# 5577499 (Inorganic diphosphatase) in Aedes aegypti

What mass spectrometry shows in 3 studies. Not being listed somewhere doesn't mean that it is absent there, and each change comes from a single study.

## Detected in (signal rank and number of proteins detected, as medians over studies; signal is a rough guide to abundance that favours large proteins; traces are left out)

  adult female	no. 160 of 450 (1 study)
  Aag-2 cells	no. 310 of 1400 (1 study)
  testis (Aedes aegypti with Wolbachia pipientis)	no. 410 of 2400 (1 study)
  Aag-2 cells (Aedes aegypti with Chikungunya virus)	no. 350 of 1300 (1 study)
  larva	no. 300 of 860 (1 study)
  embryo (Aedes aegypti with Wolbachia pipientis)	no. 420 of 1000 (1 study)